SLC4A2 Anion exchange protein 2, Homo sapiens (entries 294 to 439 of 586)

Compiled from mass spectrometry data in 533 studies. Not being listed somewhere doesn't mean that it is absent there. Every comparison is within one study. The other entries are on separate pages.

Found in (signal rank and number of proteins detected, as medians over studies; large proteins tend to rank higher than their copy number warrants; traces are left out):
urothelial cells (Homo sapiens with BK polyomavirus); no. 5200 of 7500 (1 study)
urothelial cells; no. 5200 of 7500 (1 study)
cardiac endothelial cells; no. 5500 of 8400 (1 study)
HEK293 Flp-In cells; no. 5500 of 8400 (1 study)
SK-MEL-147 cells; no. 5400 of 8000 (1 study)
lymphoma cell lines; no. 5800 of 9100 (1 study)
LS1034 cells; no. 5500 of 7900 (1 study)
LPS141 cells; no. 5600 of 8200 (1 study)

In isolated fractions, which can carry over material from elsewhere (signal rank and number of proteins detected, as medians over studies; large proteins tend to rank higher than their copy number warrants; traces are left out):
MIA PaCa-2 cells, cell surface; no. 25 of 1300 (1 study)
TOM-1 cells, cell surface; no. 44 of 2300 (1 study)
REH cells, cell surface; no. 59 of 2300 (1 study)
T128 cells, cell surface; no. 66 of 2800 (1 study)
SEM cells, cell surface; no. 64 of 2400 (1 study)
plasma cells, cell surface; no. 83 of 3500 (1 study)
HF-TERT fibroblasts, cell surface (Homo sapiens with human cytomegalovirus); no. 58 of 1700 (1 study)
L363 cells, cell surface; no. 86 of 3000 (1 study)
OVCAR-8 cells, cell surface; no. 59 of 1300 (1 study)
red blood cells, membrane vesicles; no. 33 of 410 (1 study)
red blood cells, membranes; no. 35 of 440 (1 study)
myeloma cell lines, cell surface; no. 51 of 850 (1 study)
B-ALL cell lines, cell surface; no. 51 of 750 (1 study)
BV-173 cells, cell surface; no. 110 of 2500 (1 study)
BEL-1 cells, cell surface; no. 110 of 2300 (1 study)
THP-1 cells, cell surface; no. 55 of 540 (1 study)
lung adenocarcinoma cell lines, membranes; no. 150 of 2200 (1 study)
EBV B lymphoblastoid cells, cell surface; no. 160 of 2700 (1 study)
A549 cells, early endosomes (Homo sapiens with Influenza A virus); no. 270 of 7400 (1 study)
MM.1S cells, cell surface; no. 180 of 2900 (1 study)
RPMI 8226 cells, cell surface; no. 200 of 2900 (2 studies, 190 to 200)
HFFF-TERT fibroblasts, cell surface; no. 170 of 1900 (2 studies, 140 to 190)
CD4+ T cells, cell surface; no. 80 of 420 (1 study)
B cells, cell surface; no. 79 of 380 (1 study)
A549 cells, late endosomes (Homo sapiens with Influenza A virus); no. 360 of 7200 (1 study)
RS4;11 cells, cell surface; no. 220 of 2600 (1 study)
SUP-B15 cells, cell surface; no. 210 of 2300 (1 study)
PANC-1 cells, cell surface; no. 170 of 1400 (1 study)
monocytes, cell surface; no. 110 of 500 (1 study)
B cells, cell surface (Homo sapiens with Human gammaherpesvirus 4); no. 100 of 410 (1 study)
HEK293T cells, lysosomes; no. 280 of 2600 (1 study)
CD14+ monocytes, cell surface; no. 130 of 500 (1 study)
AMO-1 cells, cell surface; no. 330 of 2600 (3 studies, 260 to 880)
myoblasts, membranes; no. 400 of 3000 (1 study)
HaCaT cells, cell surface; no. 250 of 1100 (1 study)
PANC-1 cells, extracellular vesicles; no. 390 of 2500 (1 study)
ARH-77 cells, cell surface; no. 410 of 2500 (1 study)
N/TERT keratinocytes, cell surface; no. 460 of 2800 (1 study)
PNT2 cells, membranes; no. 510 of 3000 (1 study)
KOPN-8 cells, cell surface; no. 450 of 2100 (1 study)
Ewing sarcoma xenograft tumors, plasma membrane (Homo sapiens with Mus musculus); no. 430 of 1800 (1 study)
HEK293T cells, extracellular vesicles; no. 610 of 3400 (2 studies, 120 to 1100)
metastatic melanoma tissue, extracellular vesicles; no. 860 of 6000 (1 study)
SK-BR-3 cells, membranes; no. 580 of 2500 (1 study)
Huh7 cells, cytoplasm; no. 930 of 5700 (1 study)
MRC-5 cells, membranes; no. 650 of 2800 (1 study)
ARPE-19 cells, early endosomes; no. 660 of 2600 (1 study)
HEK293T cells, REEP5-positive ER membrane vesicles; no. 790 of 3700 (1 study)
retinal pigment epithelium, mitochondria-enriched fraction; no. 870 of 4100 (1 study)
RPE1 cells, chromatin; no. 920 of 4600 (1 study)
PC-3 cells, membranes; no. 1000 of 4600 (1 study)
rhabdomyosarcoma cells, membranes; no. 880 of 3300 (1 study)
glioblastoma cells, mitochondria-associated membranes; no. 1400 of 7500 (1 study)
K562 cells, lysosomes; no. 1000 of 3700 (1 study)
vascular smooth muscle cells, extracellular vesicles; no. 1100 of 3900 (1 study)

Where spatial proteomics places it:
plasma membrane; U2OS cells, MRC-5 cells, fibroblasts, NCI-H322 cells, HEK293 cells, SGBS preadipocytes, iNeurons

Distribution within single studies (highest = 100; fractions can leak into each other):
prostate cancer cell lines 100, endometrium cancer cell lines 97, kidney cancer cell lines 83, skin cancer cell lines 79, down to pleura cancer cell lines 22
BT-549 cells 100, HCC1954 cells 85, HCC1187 cells 70, SK-BR-3 cells 60, down to MCF7 cells 39
HCC1143 cells 100, CAL-51 cells 99, BT-20 cells 77, SUM149PT cells 74, down to MCF7 cells 43
MDA-MB-453 cells 100, BT-549 cells 75, MDA-MB-468 cells 70, HCC2157 cells 66, down to SUM185PE cells 43
RKO cells 100, HT-29 cells 79, induced pluripotent stem cells 34
TOM-1 cells cell surface 100, REH cells cell surface 81, SEM cells cell surface 72, BEL-1 cells cell surface 30, down to KOPN-8 cells cell surface 4
OCI-AML3 cells 100, U-937 cells 88, ML-2 cells 84, MOLM-13 cells 73, down to MM1 cells 13
SK-MEL-3 cells 100, G-361 cells 25, SK-MEL-1 cells 16, SH-4 cells 7, down to RPMI-7951 cells 3
TALL-104 cells 100, COG-LL-355h cells 91, MHH-CALL-4 cells 74, TANOUE cells 73, down to KOPN-8 cells 23
COR-L24 cells 100, SU.86.86 cells 80, KYSE-270 cells 33
PNT2 cells membranes 100, SK-BR-3 cells membranes 85, Caco-2 cells membranes 21
HEK293T cells 100, SK-N-AS cells 88, CAL-33 cells 58, Jurkat cells 24
RPE1 cells 100, HEK293T cells 83, HCT116 cells 72, U2OS cells 18
PLC/PRF/5 cells 100, HuH-1 cells 61, Huh7 cells 42, HuH-6 cells 35, down to SNU-387 cells 13
NCI-H2030 cells 100, MCF7 cells 59, BLM cells 55, SK-MEL-2 cells 44, down to A431 cells 18
PANC-1 cells 100, AsPC-1 cells 52, HPAC cells 42, MIA PaCa-2 cells 35, down to SW1990 cells 10
A549 cells 100, LNCaP cells 29, RKO cells 28, MCF7 cells 25, down to Jurkat cells 1
PLC/PRF/5 cells 100, HuH-1 cells 61, Huh7 cells 42, Huh-6 cells 35, down to SNU-387 cells 12
IGROV1 cells 100, CaOV3 cells 94, KURAMOCHI cells 83, JHOC-5 cells 80, down to NIH:OVCAR-3 cells 31
fractions of HEK293T cells: REEP5-positive ER membrane vesicles 100, microsomes 42, whole 22
fractions of HEK293T cells: SEC61b-positive ER membrane vesicles 100, microsomes 61, whole 42
fractions of MDA-MB-231 cells: small extracellular vesicles 100, blebbisomes 97, large extracellular vesicles 52, motile vesicles 47

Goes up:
human 22Rv1 prostate cancer cells vs human RWPE-1 benign prostate epithelial cells | 22Rv1 prostate cancer cells vs benign RWPE-1 cells, both in MEM | 8.5-fold (n=3)
human A1847 ovarian cancer cells | dBET6-resistant vs parental | 1.8-fold (n=4)
human acute myeloid leukaemia cells | TGS1 knockdown vs control shRNA | 1.8-fold (n=3)
cultured human cells (FamC set) | Torin plus ATR inhibitor vs Torin alone | 2.3-fold (n=4)
cultured human cells (FamB set) | Torin plus ATR inhibitor vs Torin alone | 2-fold (n=4)
human neural stem cells differentiated in culture for 14 days vs human neural stem cells in culture | 14 days of differentiation (PBS) vs undifferentiated | quantified only in PBS (n=3)
human neocortex-derived neuroepithelial stem cell cultures | 30 days of differentiation vs undifferentiated stem cells | 2.3-fold (n=3)
human neocortex-derived neuroepithelial stem cell cultures | 60 days of differentiation vs undifferentiated stem cells | 2.5-fold (n=3)
human neocortex-derived neuroepithelial stem cell cultures | 120 days of differentiation vs undifferentiated stem cells | 2.1-fold (n=2)
esophageal biopsies from humans | Barrett's esophagus vs normal esophagus | 3.1-fold (n=5)
microdissected parenchymal regions of pancreas from pancreatic ductal adenocarcinoma patients | neoplastic parenchyma vs histologically healthy acinar parenchyma | 3.8-fold (n=9)
human Hap1 cells | chloroquine vs untreated | 2-fold (n=2)
human Hap1 cells | chloroquine vs untreated, both DDI2 knockout | 2.1-fold (n=2)
human HCC827 lung adenocarcinoma cells | gefitinib-resistant HCC827/GR vs parental HCC827 | 3.7-fold (n=3)
human HCT116 colorectal cancer cells | BRG1 knockout after 8 months vs early time point | 1.6-fold (n=2)
human HEK293 cells | AOX expression in COX6B1 knockout vs COX6B1 knockout | 1.7-fold (n=3)
human HEK293T cells | MLN4924 (2 µM, 24 h) vs DMSO | 1.8-fold (n=3)
human HEK293T cells | cPDS vs untreated | 1.8-fold (n=5)
human HEK293T cells | MLN4924 vs DMSO in complete medium | 2.1-fold (n=4)
lysosomes purified from human HEK293T cells | LYSET knockout vs wild type | 3.3-fold (n=3)
human HepG2 cells | simvastatin (25 µM, 48 h) vs vehicle control | 4.6-fold (n=3, technical repeats)
human HFE145 gastric epithelial cells | IQGAP1 knockout vs parental | 2.1-fold (n=4)
human HFF-1 foreskin fibroblasts | HCMV infection (48 h) vs mock, in wild-type cells | 3.5-fold (n=4)
human HFF-1 foreskin fibroblasts | HCMV infection (72 h) vs mock, in wild-type cells | 3.5-fold (n=4)
human HFF-1 foreskin fibroblasts | HCMV infection (72 h) vs mock, in ZAP knockout cells | quantified only in KO HCMV 72h (n=4)
human HMC3 microglial cells | Torin2 (24 h) vs DMSO | 2.8-fold (n=3)
human HT-29 colorectal adenocarcinoma cells | 50 µM mitragynine (24 h) vs DMSO vehicle | 1.6-fold (n=5)
human Huh7 hepatoma cells | 10 mM FAC vs untreated | 1.8-fold (n=4)
human Huh7 hepatoma cells | 10 mM FAC with copper vs untreated | 1.8-fold (n=4)
human iPSC-derived cardiomyocytes | day 60 vs day 5 of maturation, cTnC D65A mutant | 4.1-fold (n=3)
human induced pluripotent stem cells differentiated into keratinocytes in culture | passage 0 vs day 17 of differentiation | 1.9-fold (n=5)
human iPSC-derived (KOLF2.1J) neurons differentiated for 21 days | H1N1 (MOI 5, 5 days) vs mock infection | 1.7-fold (n=3)
human Ff-I01 iPSCs differentiated into hepatocyte-like cells in 2D culture | day 4 of differentiation vs day 0 iPSCs | 2.4-fold (n=2)
human Ff-I01 iPSCs differentiated into hepatocyte-like cells in 2D culture | day 7 of differentiation vs day 0 iPSCs | 2.5-fold (n=3)
human Ff-I01 iPSCs differentiated into hepatocyte-like cells in 2D culture | day 9 of differentiation vs day 0 iPSCs | 2.3-fold (n=3)
human Ff-I01 iPSCs differentiated into hepatocyte-like cells in 2D culture | day 11 of differentiation vs day 0 iPSCs | 1.6-fold (n=3); this study has 3 more such comparisons
human JeKo-1 mantle cell lymphoma cells with CRISPR activation | RNF19B activation vs non-targeting control, both after CTL019 CAR-T cells | 1.6-fold (n=3)
human K029A melanoma cells | pitavastatin (24 h) vs DMSO, in BRAF-inhibitor resistant cells | 1.5-fold (n=3)
chronically BRAF-inhibitor adapted human K029A melanoma cells | pitavastatin (24 h) vs DMSO, in LacZ-expressing cells | 1.4-fold (n=3)
lysosomes isolated by Lyso-IP from human K562 CRISPRi cells (total lysosomal extract) | MYLIP knockdown vs non-targeting control | 1.5-fold (n=3)
lysosomes isolated by Lyso-IP from human K562 CRISPRi cells (total lysosomal extract) | ATP6V1E1 knockdown vs non-targeting control | 4.4-fold (n=3)
immortalized human KM155C25 skeletal muscle satellite cells | differentiation day 1 (24 h) vs proliferating myoblasts (day -1) | 1.4-fold (n=3)
immortalized human KM155C25 skeletal muscle satellite cells | differentiation day 3 (72 h) vs proliferating myoblasts (day -1) | 1.3-fold (n=3)
immortalized human KM155C25 skeletal muscle satellite cells | differentiation day 4 (96 h) vs proliferating myoblasts (day -1) | 1.3-fold (n=3)
liver tissue from patients with hepatocellular carcinoma | hepatocellular carcinoma tumor vs adjacent non-tumor tissue | 2.4-fold (n=124)
human LNCaP prostate cancer cells vs human RWPE-1 benign prostate epithelial cells | LNCaP prostate cancer cells vs benign RWPE-1 cells, both in MEM | 3.8-fold (n=3)
human LX2 hepatic stellate cells | TGFb vs serum-free medium alone | 1.5-fold (n=3)
human LX-2 hepatic stellate cell line lysates | TGF-β1 vs untreated | 1.8-fold (n=6)
human MCF-7 breast cancer cells | FGF2 (24 h) vs control | 2.5-fold (n=3)
human MCF7 breast cancer cells | STARD7 shRNA knockdown vs control shRNA | 1.7-fold (n=3)
human MDA-MB-231 breast cancer cells | PLXNB2 siRNA knockdown vs control siRNA, both as clusters | 1.5-fold (n=3)
human MDA-MB-231 triple-negative breast cancer cells | radioresistant vs parental (radiosensitive) | 1.7-fold (n=3)
human MM.1S multiple myeloma cells | E14 (1 µM, 18 h) vs DMSO | 1.6-fold (n=4)
primary human myotubes differentiated in culture from skeletal muscle myoblasts in serum-free medium | IGF1 supplementation vs none, day 5 of differentiation | 2.4-fold (n=4)
pancreatic cells differentiated in vitro from human embryonic stem cell line HUES8 | day 59 duct-like organoids vs day 13 pancreatic progenitors | 2.1-fold (n=3)
human PC3 prostate cancer cells vs human RWPE-1 benign prostate epithelial cells | PC3 prostate cancer cells vs benign RWPE-1 cells, both in MEM | 4.3-fold (n=3)
laser-microdissected cells from formalin-fixed prostate tissue of a patient with signet ring cell carcinoma | signet ring carcinoma cells vs non-cancerous epithelial cells | 3.1-fold (n=3)
erythrocyte membrane vesicles extruded from ghosts of human donor erythrocytes | blood frozen at -80 °C for 21 days vs fresh, extruded vesicles | 4.2-fold (n=3)
erythrocyte membrane vesicles from human donor erythrocytes, purified by ultracentrifugation on a citrate cushion | blood frozen at -80 °C for 21 days vs fresh, ultracentrifuged vesicles | 39-fold (n=3)
human SEM B-cell acute lymphoblastic leukemia cells carrying an auxin-inducible degron on CTCF | CTCF degradation by IAA (24 h) vs untreated | 1.3-fold (n=3)